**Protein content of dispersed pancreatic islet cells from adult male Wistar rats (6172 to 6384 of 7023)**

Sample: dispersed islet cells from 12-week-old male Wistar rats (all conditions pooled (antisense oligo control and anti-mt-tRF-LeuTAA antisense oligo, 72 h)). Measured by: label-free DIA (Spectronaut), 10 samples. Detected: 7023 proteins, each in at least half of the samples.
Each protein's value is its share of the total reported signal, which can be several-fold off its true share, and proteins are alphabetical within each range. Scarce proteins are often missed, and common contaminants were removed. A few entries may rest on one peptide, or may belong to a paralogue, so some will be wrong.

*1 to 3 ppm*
gene	accession	description
A1i3	P14046	Alpha-1-inhibitor 3
Abca7	Q7TNJ2	ATP-binding cassette sub-family A member 7
Abcb4	Q08201	Phosphatidylcholine translocator ABCB4
Abtb2	A0A0G2JUJ7	Ankyrin repeat and BTB (POZ) domain containing 2, isoform CRA_a
Adra2a	P22909	Alpha-2A adrenergic receptor
Agrn	P25304	Agrin
Aig1	B2RZC0	Aig1 protein
Alg14	Q6AY85	UDP-N-acetylglucosamine transferase subunit ALG14
Amer2	A0A0G2JWK6	APC membrane recruitment protein 2
Amz2	Q400C7	Archaemetzincin-2
Apol9a	Q5XIB6	Apolipoprotein L 9a
Arl6ip4	Q4V8I5	ADP-ribosylation factor-like protein 6-interacting protein 4
Arl6ip6	Q68FV2	ADP-ribosylation factor-like protein 6-interacting protein 6
Armc7	B2GUY5	Armadillo repeat-containing 7
Asf1a	D3ZFM1	Anti-silencing function 1A histone chaperone
Asnsd1	D3ZWR3	Asparagine synthetase domain-containing 1
Atf7	G3V7X9	Cyclic AMP-dependent transcription factor ATF-7
Atg101	Q6AY69	Autophagy-related protein 101
Atg4c	F1M3M0	Cysteine protease
Atn1	P54258	Atrophin-1
Atxn1	Q63540	Ataxin-1
Atxn3	O35815	Ataxin-3
Baz1a	F1M4U9	Bromodomain adjacent to zinc finger domain, 1A
Bfar	Q5PQN2	Bifunctional apoptosis regulator
Brap	M0RBY8	BRCA1-associated protein
Brd7	A0A0G2JTM7	Bromodomain-containing 7
C9orf72	Q66HC3	Guanine nucleotide exchange factor C9orf72 homolog
Cbr3	B2GV72	Carbonyl reductase [NADPH] 3
Ccdc88c	D4A9W1	Coiled-coil domain-containing 88C
Ccnt2	A9CMA7	Cyclin T2
Cds1	O35052	Phosphatidate cytidylyltransferase 1
Cfap298	Q5U3Z0	Cilia- and flagella-associated protein 298
Cfb	Q7TP05	C3/C5 convertase
Cln6	A0A0G2K587	CLN6, transmembrane ER protein
Cmss1	Q5FVR6	Protein CMSS1
Cmtm4	D4A110	CKLF-like MARVEL transmembrane domain-containing 4
Coa4	B0K013	Chchd8 protein
Coa6	A0A0G2JUM8	Cytochrome c oxidase assembly factor 6
Coq4	Q4FZU1	Ubiquinone biosynthesis protein COQ4 homolog, mitochondrial
Cox16	D3Z8B0	Cytochrome c oxidase assembly protein COX16 homolog, mitochondrial
Cpa2	P19222	Carboxypeptidase A2
Crot	P11466	Peroxisomal carnitine O-octanoyltransferase
Csgalnact2	D4A5Z0	Hexosyltransferase
Cstf2t	M0R6B9	Cleavage stimulation factor subunit 2, tau variant
Ctu1	B1WBV0	Cytoplasmic tRNA 2-thiolation protein 1
Cwf19l2	A0A0G2K305	CWF19-like cell cycle control factor 2
Cxxc5	Q5XIQ3	CXXC-type zinc finger protein 5
Cyb561d2	Q641Y1	Transmembrane reductase CYB561D2
Cyb5d2	Q6AY62	Neuferricin
Cyhr1	A0A0G2K183	Cysteine and histidine-rich protein 1
Ddo	D3ZDM7	D-aspartate oxidase
Ddx55	D3ZX56	RNA helicase
Dffb	Q99N34	DNA fragmentation factor subunit beta
Dgkd	F1M5T2	Diacylglycerol kinase
Dhrsx	B2RZ76	Dehydrogenase/reductase X-linked
Dmac1	D4AEL3	Distal membrane arm assembly complex 1
Dnajc16	Q5FVM7	DnaJ homolog subfamily C member 16
Dnm3	Q08877	Dynamin-3
Eml3	D4A4R1	EMAP-like 3
Ercc2	D3ZEG9	General transcription and DNA repair factor IIH helicase subunit XPD
F1LU03	F1LU03	Gp_dh_N domain-containing protein
F1MAS3	F1MAS3	DNA-directed RNA polymerases I, II, and III subunit RPABC5
Fam178b	B1H226	Fam178b protein
Fam193a	D3ZIG8	Family with sequence similarity 193, member A
Fbxo21	F1M5Q6	F-box protein 21
Fcer1g	P20411	High affinity immunoglobulin epsilon receptor subunit gamma
Fcgrt	P13599	IgG receptor FcRn large subunit p51
Fdft1	Q02769	Squalene synthase
Fez2	P97578	Fasciculation and elongation protein zeta-2
Fga	P06399	Fibrinogen alpha chain
Fgd4	O88387	FYVE, RhoGEF and PH domain-containing protein 4
Fndc7	D3ZJV4	Fibronectin type III domain-containing 7
Foxp1	Q498D1	Forkhead box protein P1
Foxp4	A0A0G2JXI7	Forkhead box P4
Fv1	F1LMA5	Friend virus susceptibility 1
Gabpb1l	A0A0G2K5B7	GA-binding protein transcription factor, beta subunit 1-like
Gatm	P50442	Glycine amidinotransferase, mitochondrial
Gfap	P47819	Glial fibrillary acidic protein
Gfod2	B1WBV3	Glucose-fructose oxidoreductase domain-containing 2
Gimap4	Q8K3K9	GTPase IMAP family member 4
Gnmt	P13255	Glycine N-methyltransferase
Gnpat	Q9ES71	Dihydroxyacetone phosphate acyltransferase
Gps2	Q5XII2	G protein pathway suppressor 2
Grip1	P97879	Glutamate receptor-interacting protein 1
Gstm2	P08010	Glutathione S-transferase Mu 2
Gtf2h2	A0JN27	General transcription factor IIH subunit 2
Hira	M0R4R2	Protein HIRA
Hirip3	E9PSX7	HIRA-interacting protein 3
Hist2h3c2	D3ZJ08	Histone H3
Idnk	Q32PY9	Probable gluconokinase
Ift122	A0A0G2JZL6	Intraflagellar transport protein 122 homolog
Ift27	B4F765	Intraflagellar transport 27
Igf2bp1	Q8CGX0	Insulin-like growth factor 2 mRNA-binding protein 1
Ing3	Q498T3	Inhibitor of growth protein 3
Jund	P52909	Transcription factor JunD
Kcnk16	D3ZLR9	Potassium two pore domain channel subfamily K member 16
Kctd21	D4ADH5	Potassium channel tetramerization domain-containing 21
Klhdc10	Q5U3Y0	Kelch domain-containing protein 10
Krit1	G3V8Z6	KRIT1, ankyrin repeat-containing
Krtcap3	Q497B3	Keratinocyte-associated protein 3
Large2	Q6P7A1	Xylosyl- and glucuronyltransferase LARGE2
Lgr4	Q9Z2H4	Leucine-rich repeat-containing G-protein coupled receptor 4
LOC103689968	A0A0G2K4L3	Zinc finger protein 622
LOC681367	M0RDC2	Hypothetical protein LOC681367
LOC683897	M0R7R2	Similar to Protein C6orf203
LOC689959	D4A446	Hypothetical protein LOC689959
Maea	Q5RKJ1	E3 ubiquitin-protein transferase MAEA
Maf1	Q5XIH0	Repressor of RNA polymerase III transcription MAF1 homolog
Map2k6	Q925D6	Mitogen-activated protein kinase kinase 6
Mau2	D3Z8G8	Cohesin loading complex subunit SCC4 homolog
Mcoln1	D3ZRF9	Mucolipin 1
Med4	Q561Q8	Mediator of RNA polymerase II transcription subunit 4
Micall2	D3ZEN0	MICAL-like protein 2
Mrps18a	Q6PDU2	Mitochondrial ribosomal protein S18A
Msh2	B1WBQ7	DNA mismatch repair protein
Mt-nd1	P03889	NADH-ubiquinone oxidoreductase chain 1
Mtr	Q9Z2Q4	Methionine synthase
Mzt2b	D4AA02	Mitotic spindle organizing protein 2B
Naf1	Q52KK4	H/ACA ribonucleoprotein complex non-core subunit NAF1
Ncam2	A0A0G2K7P9	Neural cell adhesion molecule 2
Ncoa2	Q9WUI9	Nuclear receptor coactivator 2
Neurod1	Q64289	Neurogenic differentiation factor 1
Nfx1	D4AE50	Nuclear transcription factor, X-box-binding 1
Notch1	Q07008	Neurogenic locus notch homolog protein 1
Npnt	A0A0G2JW46	Nephronectin
Nyap2	F1M3A4	Neuronal tyrosine-phosphorylated phosphoinositide-3-kinase adaptor 2
Osbpl10	F1LWM8	Oxysterol-binding protein
Pak1ip1	Q32PZ0	PAK1-interacting protein 1
Pde4d	P14270	3',5'-cyclic-AMP phosphodiesterase 4D
Pgbd5	D3ZSZ4	PiggyBac transposable element derived 5 (Predicted)
Pik3r2	Q63788	Phosphatidylinositol 3-kinase regulatory subunit beta
Pithd1	D4ABS5	PITH domain-containing 1
Pla2g12a	B0K018	Phospholipase A2, group XIIA
Pnpla2	P0C548	Patatin-like phospholipase domain-containing protein 2
Pold1	O54747	DNA polymerase delta catalytic subunit
Pold2	Q6AXY4	DNA polymerase delta subunit 2
Ppp1r11	Q6MFY6	E3 ubiquitin-protein ligase PPP1R11
Pqlc3	G3V6N5	Solute carrier family 66 member 3
Prorp	B5DF07	Mitochondrial ribonuclease P catalytic subunit
Ptprc	P04157	Receptor-type tyrosine-protein phosphatase C
Ralgapa2	P86411	Ral GTPase-activating protein subunit alpha-2
Rbm34	Q5M9F1	RNA-binding protein 34
RGD1560436	D4AB92	AFG2 interacting ribosome maturation factor
RGD1566085	D3Z8P5	Pyridoxal kinase
Rgl2	Q6MGC5	RAB2, member RAS oncogene family-like
Rims2	Q9JIS1	Regulating synaptic membrane exocytosis protein 2
Rnf25	D3ZQ26	Ring finger protein 25
Romo1	D4A742	Protein MGR2 homolog
Rrp8	Q5U4F0	Ribosomal RNA-processing protein 8
RT1-Aw2	P15978	Class I histocompatibility antigen, Non-RT1.A alpha-1 chain
RT1-Bb	P29826	Rano class II histocompatibility antigen, B-1 beta chain
Rxrb/Rxra/Rxrg	P49743	Retinoic acid receptor RXR-beta
S100a1	P35467	Protein S100-A1
Saal1	Q7TP01	Bq135360
Scd2	Q6P7B9	Stearoyl-CoA desaturase 2
Scn3b	Q9JK00	Sodium channel regulatory subunit beta-3
Senp2	Q9EQE1	Sentrin-specific protease 2
Septin4	A0A096MJN4	Septin-4
Serpinb1a	Q4G075	Leukocyte elastase inhibitor A
Serpinf1	Q80ZA3	Alpha-2 antiplasmin
Setd1a	A0A0G2K6T6	SET domain-containing 1A, histone lysine methyltransferase
Sfxn5	Q8CFD0	Sideroflexin-5
Sik2	A0A0G2JTL2	Non-specific serine/threonine protein kinase
Slc1a5	Q9Z1J7	Amino acid transporter
Slc38a9	Q3B8Q3	Neutral amino acid transporter 9
Smad5	Q9R1V3	Mothers against decapentaplegic homolog 5
Smim12	D4ACP2	Small integral membrane protein 12
Smim8	B2RZD3	Small integral membrane protein 8
Smpdl3b	Q4V7D9	Acid sphingomyelinase-like phosphodiesterase
Snupn	Q68FP5	Snurportin-1
Spen	F1M816	Spen family transcriptional repressor
Spg11	A0A0G2JZP7	SPG11 vesicle-trafficking-associated, spatacsin
Srgap1	F1M287	SLIT-ROBO Rho GTPase-activating protein 1
St3gal3	Q02734	CMP-N-acetylneuraminate-beta-1,4-galactoside alpha-2,3-sialyltransferase
Supt7l	B5DF66	SPT7-like, STAGA complex subunit gamma
Surf6	Q5BJZ4	Surfeit 6
Tbc1d2b	D3ZAF7	TBC1 domain family, member 2B
Tceal6	M0RBL8	Transcription elongation factor A (SII)-like 6
Tfe3	D3ZAW6	Transcription factor-binding to IGHM enhancer 3
Tfpi	Q02445	Tissue factor pathway inhibitor
Th	P04177	Tyrosine 3-monooxygenase
Thbd	O35370	Thrombomodulin
Tle4	Q07141	Transducin-like enhancer protein 4
Tmem106c	Q5RJK0	Transmembrane protein 106C
Tmem131	F1M5G8	Transmembrane protein 131
Tmem260	F1M7C0	Transmembrane protein 260
Tmem62	D3ZIW4	Transmembrane protein 62
Tmem68	D3ZF19	Transmembrane protein 68
Tnfaip8	A0A0G2K2P3	TNF alpha-induced protein 8
Tomm20	Q62760	Mitochondrial import receptor subunit TOM20 homolog
Tomm7	D3ZMR1	Mitochondrial import receptor subunit TOM7 homolog
Trir	D3ZGR7	Telomerase RNA component interacting RNase
Trmt10a	Q4KLI2	tRNA methyltransferase 10 homolog A
Tysnd1	B1H261	Peroxisomal leader peptide-processing protease
Ubac1	Q5XIR9	Ubiquitin-associated domain-containing protein 1
Ubald1	Q6AXN0	UBA-like domain-containing protein 1
Unc93b1	A0A0G2JW71	Unc-93 homolog B1, TLR-signaling regulator
Usp11	Q5D006	Ubiquitin carboxyl-terminal hydrolase 11
Usp33	F1LPJ7	Ubiquitin carboxyl-terminal hydrolase
Usp8	D3ZN39	Ubiquitin specific protease 8 (Predicted)
Wdr41	F7ETI3	WD repeat domain 41
Wdr83	Q5BLX8	WD repeat domain-containing protein 83
Wdsub1	Q5FVN8	WD repeat, SAM and U-box domain-containing protein 1
Whamm	D3ZKN4	Similar to junction-mediating and regulatory protein (Predicted)
Yeats2	D3ZBV9	Similar to YEATS domain containing 2 (Predicted)
Ypel5	D4A4Q3	Protein yippee-like
Zcchc14	M0R4K3	Zinc finger CCHC-type-containing 14
Zfand6	Q6DGF4	AN1-type zinc finger protein 6
Zfp91	F1MAJ8	Zinc finger protein 91
Zhx2	Q80VX4	Zinc fingers and homeoboxes protein 2
Zmym2	D4A3R6	Zinc finger MYM-type-containing 2
Znf143	Q5XIU2	Zinc finger protein 143
Zscan26	D3ZFY2	Zinc finger and SCAN domain-containing 26